# Relative protein copy numbers in mouse brain microvascular fragments (1 to 222 of 9118)

Small blood vessels were isolated from the brains of adult female and male mice using magnetic beads coated with antibodies against CD31 (PECAM-1), a surface protein of endothelial cells. The resulting microvascular fragments carry endothelial cells, which form the blood–brain barrier, together with attached pericytes and smooth muscle cells. Their proteins were digested and measured by tandem-mass-tag mass spectrometry. Copy numbers per cell were estimated with the proteome-ruler approach, which scales each protein's signal to the histone content.

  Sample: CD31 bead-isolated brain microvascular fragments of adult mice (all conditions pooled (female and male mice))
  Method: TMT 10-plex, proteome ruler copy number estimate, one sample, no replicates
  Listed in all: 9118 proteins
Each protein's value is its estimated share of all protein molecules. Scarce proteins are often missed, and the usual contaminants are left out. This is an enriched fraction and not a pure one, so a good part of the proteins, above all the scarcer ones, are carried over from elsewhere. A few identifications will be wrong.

1. H4c1 Histone H4 [P62806]  4.5%, annotated in: nucleus and chromosome
2. Actg1 Actin, cytoplasmic 2 [P63260]  2.3%, annotated in: cytoplasm and cytoskeleton
3. H1-0 Histone H1.0 [P10922]  1.9%, annotated in: nucleus and chromosome
4. Hbb-bs hemoglobin, beta adult s chain [ENSMUSP00000023934.7]  1.5%
5. Bsg basigin [ENSMUSP00000101020.5]  1.3%
6. Ppia Peptidyl-prolyl cis-trans isomerase A [P17742]  1.3%, annotated in: cytoplasm and secreted
7. Csrp1 Cysteine and glycine-rich protein 1 [P97315]  0.83%, annotated in: nucleus
8. Dstn Destrin [Q9R0P5]  0.74%
9. Anxa5 Annexin A5 [P48036]  0.68%
10. Prdx1 Peroxiredoxin-1 [P35700]  0.67%, annotated in: cytoplasm
11. Crip1 Cysteine-rich protein 1 [P63254]  0.66%
12. Mdh2 Malate dehydrogenase, mitochondrial [P08249]  0.62%, annotated in: mitochondrion
13. Cfl1 Cofilin-1 [P18760]  0.62%, annotated in: nucleus and cytoplasm
14. Cav1 Caveolin-1 [P49817]  0.58%, annotated in: Golgi and cell membrane
15. Cavin1 Caveolae-associated protein 1 [O54724]  0.58%, annotated in: membrane and caveola
16. Anxa3 Annexin A3 [O35639]  0.58%
17. Calr Calreticulin [P14211]  0.56%, annotated in: endoplasmic reticulum and cytoplasm
18. Pfn1 Profilin-1 [P62962]  0.56%, annotated in: cytoplasm and cytoskeleton
19. Hmgb1 High mobility group protein B1 [P63158]  0.56%, annotated in: nucleus and cytoplasm
20. Ppib Peptidyl-prolyl cis-trans isomerase B [P24369]  0.55%, annotated in: endoplasmic reticulum and melanosome
21. Eef1a1 Elongation factor 1-alpha 1 [P10126]  0.54%, annotated in: cytoplasm and nucleus
22. Hba-a2 hemoglobin alpha, adult chain 2 [ENSMUSP00000090895.4]  0.52%
23. Hspa8 Heat shock cognate 71 kDa protein [P63017]  0.5%, annotated in: cytoplasm and melanosome
24. Eno1 Alpha-enolase [P17182]  0.49%, annotated in: cytoplasm and cell membrane
25. Ckb Creatine kinase B-type [Q04447]  0.47%, annotated in: cytoplasm and cytosol
26. Sumo2 small ubiquitin-like modifier 2 [ENSMUSP00000021084.10]  0.4%
27. Cotl1 Coactosin-like protein [Q9CQI6]  0.4%, annotated in: cytoplasm and cytoskeleton
28. Mdh1 Malate dehydrogenase, cytoplasmic [P14152]  0.39%, annotated in: cytoplasm and cytosol
29. H1-1 Histone H1.1 [P43275]  0.37%, annotated in: nucleus and chromosome
30. Gstm1 Glutathione S-transferase Mu 1 [P10649]  0.36%, annotated in: cytoplasm
31. H1-2 Histone H1.2 [P15864]  0.36%, annotated in: nucleus and chromosome
32. Cyb5r3 NADH-cytochrome b5 reductase 3 [Q9DCN2]  0.33%, annotated in: endoplasmic reticulum and mitochondrion
33. Hnrnpa2b1 Heterogeneous nuclear ribonucleoproteins A2/B1 [O88569]  0.33%, annotated in: nucleus and nucleoplasm
34. Alb Albumin [P07724]  0.33%, annotated in: secreted
35. Rpl17 Large ribosomal subunit protein uL22 [Q9CPR4]  0.33%, annotated in: cytoplasm
36. Atp5f1b ATP synthase F(1) complex catalytic subunit beta, mitochondrial [P56480]  0.33%, annotated in: mitochondrion
37. Tpm4 Tropomyosin alpha-4 chain [Q6IRU2]  0.32%, annotated in: cytoplasm and cytoskeleton
38. Anxa2 Annexin A2 [P07356]  0.31%, annotated in: secreted and extracellular space
39. Tagln Transgelin [P37804]  0.31%, annotated in: cytoplasm
40. Pdia3 Protein disulfide-isomerase A3 [P27773]  0.31%, annotated in: endoplasmic reticulum and melanosome
41. H1-4 Histone H1.4 [P43274]  0.31%, annotated in: nucleus and chromosome
42. Rab1a RAB1A, member RAS oncogene family [ENSMUSP00000020358.6]  0.3%
43. Ldha L-lactate dehydrogenase A chain [P06151]  0.29%, annotated in: cytoplasm
44. Slc3a2 Amino acid transporter heavy chain SLC3A2 [P10852]  0.29%, annotated in: apical cell membrane and cell membrane
45. Rpl23a Large ribosomal subunit protein uL23 [P62751]  0.26%, annotated in: cytoplasm and nucleus
46. Rras Ras-related protein R-Ras [P10833]  0.25%, annotated in: cell membrane
47. Aldh2 Aldehyde dehydrogenase, mitochondrial [P47738]  0.25%, annotated in: mitochondrion
48. Podxl Podocalyxin [Q9R0M4]  0.25%, annotated in: apical cell membrane and cell projection
49. Ywhaz 14-3-3 protein zeta/delta [P63101]  0.25%, annotated in: cytoplasm and melanosome
50. Maoa Amine oxidase [flavin-containing] A [Q64133]  0.25%, annotated in: mitochondrion
51. Rpl13 Large ribosomal subunit protein eL13 [P47963]  0.25%, annotated in: cytoplasm
52. Arhgdia Rho GDP-dissociation inhibitor 1 [Q99PT1]  0.24%, annotated in: cytoplasm
53. Slc2a1 Solute carrier family 2, facilitated glucose transporter member 1 [P17809]  0.24%, annotated in: cell membrane and photoreceptor inner segment
54. Prdx2 Peroxiredoxin-2 [Q61171]  0.23%, annotated in: cytoplasm
55. Hsp90ab1 Heat shock protein HSP 90-beta [P11499]  0.23%, annotated in: cytoplasm and melanosome
56. Atp1b2 Sodium/potassium-transporting ATPase subunit beta-2 [P14231]  0.23%, annotated in: cell membrane
57. Ca4 Carbonic anhydrase 4 [Q64444]  0.22%, annotated in: cell membrane
58. Slc25a3 Solute carrier family 25 member 3 [Q8VEM8]  0.22%, annotated in: mitochondrion
59. Rps3a Small ribosomal subunit protein eS1 [P97351]  0.22%, annotated in: cytoplasm and nucleus
60. Cyb5a cytochrome b5 type A (microsomal) [ENSMUSP00000025549.8]  0.22%
61. Pgk1 Phosphoglycerate kinase 1 [P09411]  0.21%, annotated in: cytoplasm and cytosol
62. Cldn5 Claudin-5 [O54942]  0.21%, annotated in: cell junction and tight junction
63. P4hb Protein disulfide-isomerase [P09103]  0.21%, annotated in: endoplasmic reticulum and melanosome
64. Pdxk Pyridoxal kinase [Q8K183]  0.21%, annotated in: cytoplasm and cytosol
65. Atpif1 ATPase inhibitory factor 1 [ENSMUSP00000133099.2]  0.21%
66. Rpl36a Large ribosomal subunit protein eL42 [P83882]  0.21%, annotated in: cytoplasm
67. Hnrnpa3 Heterogeneous nuclear ribonucleoprotein A3 [Q8BG05]  0.21%, annotated in: nucleus
68. Rpl18a ribosomal protein L18A [ENSMUSP00000148529.2]  0.2%
69. Rpl8 Large ribosomal subunit protein uL2 [P62918]  0.2%, annotated in: cytoplasm
70. Vim Vimentin [P20152]  0.2%, annotated in: cytoplasm and cytoskeleton
71. Uqcrfs1 Cytochrome b-c1 complex subunit Rieske, mitochondrial [Q9CR68]  0.2%, annotated in: mitochondrion
72. Rps4x Small ribosomal subunit protein eS4 [P62702]  0.2%, annotated in: cytoplasm and nucleus
73. H1-5 Histone H1.5 [P43276]  0.19%, annotated in: nucleus and chromosome
74. Vdac1 Non-selective voltage-gated ion channel VDAC1 [Q60932]  0.19%, annotated in: mitochondrion and cell membrane
75. Ldhb L-lactate dehydrogenase B chain [P16125]  0.19%, annotated in: cytoplasm and mitochondrion
76. Khdrbs1 KH domain-containing, RNA-binding, signal transduction-associated protein 1 [Q60749]  0.19%, annotated in: nucleus and cytoplasm
77. Dpysl2 Dihydropyrimidinase-related protein 2 [O08553]  0.19%, annotated in: cytoplasm and cytosol
78. Gnai2 Guanine nucleotide-binding protein G(i) subunit alpha-2 [P08752]  0.19%, annotated in: cytoplasm and cytoskeleton
79. Etfb Electron transfer flavoprotein subunit beta [Q9DCW4]  0.19%, annotated in: mitochondrion
80. Arpc2 Actin-related protein 2/3 complex subunit 2 [Q9CVB6]  0.18%, annotated in: cytoplasm and cytoskeleton
81. Lmna Prelamin-A/C [P48678]  0.18%, annotated in: nucleus and nucleoplasm
82. Ywhaq 14-3-3 protein theta [P68254]  0.18%, annotated in: cytoplasm
83. Ighg1 immunoglobulin heavy constant gamma 1 (G1m marker) [ENSMUSP00000100216.2]  0.18%
84. Msn Moesin [P26041]  0.18%, annotated in: cell membrane and cytoplasm
85. Arl6ip5 PRA1 family protein 3 [Q8R5J9]  0.18%, annotated in: endoplasmic reticulum and cell membrane
86. Gpt2 Alanine aminotransferase 2 [Q8BGT5]  0.18%
87. Rps8 Small ribosomal subunit protein eS8 [P62242]  0.17%, annotated in: cytoplasm and membrane
88. Bcam Basal cell adhesion molecule [Q9R069]  0.17%, annotated in: cell membrane
89. Myh9 Myosin-9 [Q8VDD5]  0.17%, annotated in: cytoplasm and cytoskeleton
90. Slc25a5 ADP/ATP translocase 2 [P51881]  0.17%, annotated in: mitochondrion and membrane
91. Atp1b1 Sodium/potassium-transporting ATPase subunit beta-1 [P14094]  0.17%, annotated in: cell membrane and apical cell membrane
92. Aco2 Aconitate hydratase, mitochondrial [Q99KI0]  0.17%, annotated in: mitochondrion
93. Vcl Vinculin [Q64727]  0.17%, annotated in: cell membrane and cell junction
94. Ptges3 Prostaglandin E synthase 3 [Q9R0Q7]  0.17%, annotated in: cytoplasm
95. Lamc1 laminin, gamma 1 [ENSMUSP00000027752.9]  0.17%
96. Rps3 Small ribosomal subunit protein uS3 [P62908]  0.16%, annotated in: cytoplasm and nucleus
97. Anp32a Acidic leucine-rich nuclear phosphoprotein 32 family member A [O35381]  0.16%, annotated in: nucleus and cytoplasm
98. Rpl26 Large ribosomal subunit protein uL24 [P61255]  0.16%, annotated in: cytoplasm
99. Slc38a3 solute carrier family 38, member 3 [ENSMUSP00000141850.2]  0.16%
100. Atp5pb ATP synthase peripheral stalk subunit b, mitochondrial [Q9CQQ7]  0.16%, annotated in: mitochondrion
101. Arl8b ADP-ribosylation factor-like protein 8B [Q9CQW2]  0.16%, annotated in: late endosome membrane and lysosome
102. Taldo1 Transaldolase [Q93092]  0.16%, annotated in: nucleus and cytoplasm
103. Tgm2 Protein-glutamine gamma-glutamyltransferase 2 [P21981]  0.15%, annotated in: cytoplasm and cytosol
104. Hspa5 Endoplasmic reticulum chaperone BiP [P20029]  0.15%, annotated in: endoplasmic reticulum and melanosome
105. Tpi1 Triosephosphate isomerase [P17751]  0.15%, annotated in: cytoplasm
106. Itgb1 Integrin beta-1 [P09055]  0.15%, annotated in: cell membrane and cell projection
107. Hikeshi Protein Hikeshi [Q9DD02]  0.15%, annotated in: cytoplasm and cytosol
108. Rps9 Small ribosomal subunit protein uS4 [Q6ZWN5]  0.15%, annotated in: cytoplasm and nucleus
109. Rpl27 Large ribosomal subunit protein eL27 [P61358]  0.15%, annotated in: cytoplasm and cytosol
110. Hnrnpk heterogeneous nuclear ribonucleoprotein K [ENSMUSP00000135647.2]  0.15%
111. Ywhae 14-3-3 protein epsilon [P62259]  0.15%, annotated in: nucleus and cytoplasm
112. Tkt Transketolase [P40142]  0.15%
113. Rpl6 Large ribosomal subunit protein eL6 [P47911]  0.14%, annotated in: cytoplasm and cytosol
114. Tagln2 Transgelin-2 [Q9WVA4]  0.14%
115. Glud1 Glutamate dehydrogenase 1, mitochondrial [P26443]  0.14%, annotated in: mitochondrion and endoplasmic reticulum
116. Rack1 Small ribosomal subunit protein RACK1 [P68040]  0.14%, annotated in: cell membrane and cytoplasm
117. Cltb Clathrin light chain B [Q6IRU5]  0.14%, annotated in: cytoplasmic vesicle membrane and membrane
118. Rab7a Ras-related protein Rab-7a [P51150]  0.14%, annotated in: cytoplasmic vesicle and phagosome membrane
119. Ca2 Carbonic anhydrase 2 [P00920]  0.14%, annotated in: cytoplasm and cell membrane
120. Sod1 Superoxide dismutase [Cu-Zn] [P08228]  0.14%, annotated in: cytoplasm and nucleus
121. Capza2 F-actin-capping protein subunit alpha-2 [P47754]  0.14%
122. Clic4 Chloride intracellular channel protein 4 [Q9QYB1]  0.14%, annotated in: cytoplasm and cytoskeleton
123. Hsp90b1 Endoplasmin [P08113]  0.13%, annotated in: endoplasmic reticulum and sarcoplasmic reticulum lumen
124. Rpl18 Large ribosomal subunit protein eL18 [P35980]  0.13%, annotated in: cytoplasm and cytosol
125. Rpl5 Large ribosomal subunit protein uL18 [P47962]  0.13%, annotated in: cytoplasm and nucleus
126. Canx Calnexin [P35564]  0.13%, annotated in: endoplasmic reticulum and mitochondrion
127. Rap1a Ras-related protein Rap-1A [P62835]  0.13%, annotated in: cell membrane and cell junction
128. Ephx1 Epoxide hydrolase 1 [Q9D379]  0.13%, annotated in: microsome membrane and endoplasmic reticulum
129. Eif4a2 Eukaryotic initiation factor 4A-II [P10630]  0.13%
130. Capzb capping actin protein of muscle Z-line subunit beta [ENSMUSP00000038011.8]  0.13%
131. Hspb1 Heat shock protein beta-1 [P14602]  0.13%, annotated in: cytoplasm and nucleus
132. Hadh Hydroxyacyl-coenzyme A dehydrogenase, mitochondrial [Q61425]  0.13%, annotated in: mitochondrion and nucleus
133. Rpl11 Large ribosomal subunit protein uL5 [Q9CXW4]  0.13%, annotated in: nucleus and nucleolus
134. Cyb5b Cytochrome b5 type B [Q9CQX2]  0.13%, annotated in: mitochondrion
135. Rps27l ribosomal protein S27-like [ENSMUSP00000118963.2]  0.13%
136. Rpl13a Large ribosomal subunit protein uL13 [P19253]  0.12%, annotated in: cytoplasm
137. Cav2 Caveolin-2 [Q9WVC3]  0.12%, annotated in: nucleus and cytoplasm
138. Bcap31 B-cell receptor-associated protein 31 [Q61335]  0.12%, annotated in: endoplasmic reticulum
139. Arpc4 Actin-related protein 2/3 complex subunit 4 [P59999]  0.12%, annotated in: cytoplasm and cytoskeleton
140. Rps18 Small ribosomal subunit protein uS13 [P62270]  0.12%, annotated in: cytoplasm
141. Acaa2 3-ketoacyl-CoA thiolase, mitochondrial [Q8BWT1]  0.12%, annotated in: mitochondrion
142. Tfrc Transferrin receptor protein 1 [Q62351]  0.12%, annotated in: cell membrane and melanosome
143. Lmnb1 Lamin-B1 [P14733]  0.12%, annotated in: nucleus
144. Srsf1 Serine/arginine-rich splicing factor 1 [Q6PDM2]  0.12%, annotated in: cytoplasm and nucleus
145. Rps15 Small ribosomal subunit protein uS19 [P62843]  0.12%, annotated in: cytoplasm
146. Serpinh1 Serpin H1 [P19324]  0.11%, annotated in: endoplasmic reticulum
147. Gsta4 Glutathione S-transferase A4 [P24472]  0.11%, annotated in: cytoplasm
148. Hnrnpd heterogeneous nuclear ribonucleoprotein D [ENSMUSP00000072533.7]  0.11%
149. Ehd2 EH domain-containing protein 2 [Q8BH64]  0.11%, annotated in: cell membrane and membrane
150. Tubb4b Tubulin beta-4B chain [P68372]  0.11%, annotated in: cytoplasm and cytoskeleton
151. Eif5a Eukaryotic translation initiation factor 5A-1 [P63242]  0.11%, annotated in: cytoplasm and nucleus
152. Uqcrc1 Cytochrome b-c1 complex subunit 1, mitochondrial [Q9CZ13]  0.11%, annotated in: mitochondrion
153. Tmed10 Transmembrane emp24 domain-containing protein 10 [Q9D1D4]  0.11%, annotated in: endoplasmic reticulum and Golgi
154. Rpl21 Large ribosomal subunit protein eL21 [O09167]  0.11%, annotated in: cytoplasm and cytosol
155. Aldoc Fructose-bisphosphate aldolase C [P05063]  0.11%
156. Gpi Glucose-6-phosphate isomerase [P06745]  0.11%, annotated in: cytoplasm and secreted
157. Npm1 Nucleophosmin [Q61937]  0.11%, annotated in: nucleus and nucleolus
158. Pebp1 Phosphatidylethanolamine-binding protein 1 [P70296]  0.11%, annotated in: cytoplasm
159. Sub1 Activated RNA polymerase II transcriptional coactivator p15 [P11031]  0.11%, annotated in: nucleus
160. Vamp3 Vesicle-associated membrane protein 3 [P63024]  0.1%, annotated in: early endosome membrane and recycling endosome membrane
161. Mbp Myelin basic protein [P04370]  0.1%, annotated in: myelin membrane and cytoplasm
162. Hdgfl3 Hepatoma-derived growth factor-related protein 3 [Q9JMG7]  0.1%, annotated in: nucleus
163. Rps16 Small ribosomal subunit protein uS9 [P14131]  0.1%, annotated in: cytoplasm and nucleus
164. Cstb Cystatin-B [Q62426]  0.1%, annotated in: cytoplasm
165. Hnrnpu Heterogeneous nuclear ribonucleoprotein U [Q8VEK3]  0.1%, annotated in: nucleus and chromosome
166. Cavin2 Caveolae-associated protein 2 [Q63918]  0.1%, annotated in: cytoplasm and cytosol
167. Hnrnpa1 Heterogeneous nuclear ribonucleoprotein A1 [P49312]  0.099%, annotated in: nucleus and cytoplasm
168. Septin7 septin 7 [ENSMUSP00000110927.3]  0.099%
169. Rps21 Small ribosomal subunit protein eS21 [Q9CQR2]  0.098%, annotated in: cytoplasm and cytosol
170. Rbm8a RNA binding motif protein 8a [ENSMUSP00000142699.2]  0.098%
171. Slc16a1 Monocarboxylate transporter 1 [P53986]  0.098%, annotated in: cell membrane and basolateral cell membrane
172. Rps24 ribosomal protein S24 [ENSMUSP00000153637.2]  0.097%
173. Rab14 Ras-related protein Rab-14 [Q91V41]  0.097%, annotated in: recycling endosome and early endosome membrane
174. Pdhb Pyruvate dehydrogenase E1 component subunit beta, mitochondrial [Q9D051]  0.097%, annotated in: mitochondrion
175. Prdx3 Thioredoxin-dependent peroxide reductase, mitochondrial [P20108]  0.096%, annotated in: mitochondrion and cytoplasm
176. Hprt1 Hypoxanthine-guanine phosphoribosyltransferase [P00493]  0.095%, annotated in: cytoplasm
177. Rpl19 ribosomal protein L19 [ENSMUSP00000103181.2]  0.095%
178. Ywhah 14-3-3 protein eta [P68510]  0.094%, annotated in: cytoplasm
179. Plp1 Myelin proteolipid protein [P60202]  0.094%, annotated in: cell membrane and myelin membrane
180. Cox5b-ps cytochrome c oxidase subunit 5B, pseudogene [ENSMUSP00000038961.3]  0.094%
181. Vps29 VPS29 retromer complex component [ENSMUSP00000113345.2]  0.094%
182. Lamb2 Laminin subunit beta-2 [Q61292]  0.092%, annotated in: secreted and extracellular space
183. Ran GTP-binding nuclear protein Ran [P62827]  0.092%, annotated in: nucleus and cytoplasm
184. Hnrnpab Heterogeneous nuclear ribonucleoprotein A/B [Q99020]  0.092%, annotated in: nucleus and cytoplasm
185. Prdx6 peroxiredoxin 6 [ENSMUSP00000071636.6]  0.091%
186. Rps14 Small ribosomal subunit protein uS11 [P62264]  0.091%, annotated in: cytoplasm and nucleus
187. Tpt1 Translationally-controlled tumor protein [P63028]  0.091%, annotated in: cytoplasm
188. Cfap36 Cilia- and flagella-associated protein 36 [Q8C6E0]  0.091%, annotated in: nucleus and cytoplasm
189. Aldh4a1 Delta-1-pyrroline-5-carboxylate dehydrogenase, mitochondrial [Q8CHT0]  0.091%, annotated in: mitochondrion
190. Ddah1 N(G),N(G)-dimethylarginine dimethylaminohydrolase 1 [Q9CWS0]  0.09%
191. Ak3 GTP:AMP phosphotransferase AK3, mitochondrial [Q9WTP7]  0.09%, annotated in: mitochondrion
192. Abcb1a ATP-dependent translocase ABCB1 [P21447]  0.09%, annotated in: cell membrane and apical cell membrane
193. Vdac3 Non-selective voltage-gated ion channel VDAC3 [Q60931]  0.09%, annotated in: mitochondrion and membrane
194. Rpl35 Large ribosomal subunit protein uL29 [Q6ZWV7]  0.089%, annotated in: cytoplasm
195. Dnal1 Dynein axonemal light chain 1 [Q05A62]  0.089%, annotated in: cytoplasm and cytoskeleton
196. Cltc Clathrin heavy chain 1 [Q68FD5]  0.088%, annotated in: cytoplasmic vesicle membrane and membrane
197. Atp5pd ATP synthase peripheral stalk subunit d, mitochondrial [Q9DCX2]  0.088%, annotated in: mitochondrion
198. Ywhab 14-3-3 protein beta/alpha [Q9CQV8]  0.088%, annotated in: cytoplasm and melanosome
199. Hadha Trifunctional enzyme subunit alpha, mitochondrial [Q8BMS1]  0.088%, annotated in: mitochondrion
200. Etfa Electron transfer flavoprotein subunit alpha, mitochondrial [Q99LC5]  0.087%, annotated in: mitochondrion
201. Gm49325 predicted gene, 49325 [ENSMUSP00000134357.2]  0.087%
202. Gdi2 Rab GDP dissociation inhibitor beta [Q61598]  0.087%, annotated in: cytoplasm and membrane
203. Slc7a5 Large neutral amino acids transporter small subunit 1 [Q9Z127]  0.087%, annotated in: apical cell membrane and cell membrane
204. Rpl12 Large ribosomal subunit protein uL11 [P35979]  0.087%, annotated in: cytoplasm
205. Atp5f1a ATP synthase F(1) complex subunit alpha, mitochondrial [Q03265]  0.086%, annotated in: mitochondrion and cell membrane
206. Lasp1 LIM and SH3 domain protein 1 [Q61792]  0.086%, annotated in: cytoplasm and cell cortex
207. Psmb1 Proteasome subunit beta type-1 [O09061]  0.086%, annotated in: cytoplasm and nucleus
208. Psma7 Proteasome subunit alpha type-7 [Q9Z2U0]  0.086%, annotated in: cytoplasm and nucleus
209. Actr3 Actin-related protein 3 [Q99JY9]  0.086%, annotated in: cytoplasm and cytoskeleton
210. Ctsd Cathepsin D [P18242]  0.086%, annotated in: lysosome and melanosome
211. Slc1a3 Excitatory amino acid transporter 1 [P56564]  0.086%, annotated in: cell membrane
212. Srsf3 Serine/arginine-rich splicing factor 3 [P84104]  0.086%, annotated in: nucleus and cytoplasm
213. Hspa12b Heat shock 70 kDa protein 12B [Q9CZJ2]  0.085%
214. Atp5c1 ATP synthase, H+ transporting, mitochondrial F1 complex, gamma polypeptide 1 [ENSMUSP00000110546.2]  0.085%
215. Sh3bgrl3 SH3 domain-binding glutamic acid-rich-like protein 3 [Q91VW3]  0.085%, annotated in: cytoplasm and cytosol
216. Hnrnpa0 Heterogeneous nuclear ribonucleoprotein A0 [Q9CX86]  0.085%, annotated in: nucleus
217. Nherf2 NHERF family PDZ scaffold protein 2 [ENSMUSP00000002572.5]  0.085%
218. Rpl28 Large ribosomal subunit protein eL28 [P41105]  0.085%, annotated in: cytoplasm
219. Gpd2 Glycerol-3-phosphate dehydrogenase, mitochondrial [Q64521]  0.084%, annotated in: mitochondrion
220. Rps26 Small ribosomal subunit protein eS26 [P62855]  0.084%, annotated in: cytoplasm and cytosol
221. Rps28 ribosomal protein S28 [ENSMUSP00000134240.2]  0.084%
222. Vapa Vesicle-associated membrane protein-associated protein A [Q9WV55]  0.084%, annotated in: endoplasmic reticulum and cell membrane

Values are each protein's share of the summed copy-number estimates, not absolute amounts. Endothelial and barrier-associated proteins rank high, including basigin, caveolin-1 with its partner cavin-1, podocalyxin and the amino-acid transporter subunit SLC3A2, alongside the mural-cell proteins transgelin and CSRP1. Hemoglobin chains and albumin come from blood and plasma left in the vessel lumen. Brain proteins such as creatine kinase B may partly reflect adherent parenchymal tissue.